Title: Gallus gallus XP_025001584.2 PDZ domain-containing protein GIPC1

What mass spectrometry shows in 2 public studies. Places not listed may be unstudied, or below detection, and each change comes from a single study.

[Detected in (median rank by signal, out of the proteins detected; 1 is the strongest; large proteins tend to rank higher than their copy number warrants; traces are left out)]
upper beak epithelium	#580 of 1500 (1 study)
egg tooth	#800 of 1400 (1 study)
DF-1 cells	#1200 of 2800 (1 study)
DF-1 cells (Gallus gallus with Infectious bursal disease virus)	#1300 of 2900 (1 study)

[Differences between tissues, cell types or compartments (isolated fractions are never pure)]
egg tooth vs upper beak epithelium — Gallus gallus — 2.4-fold lower (n=3)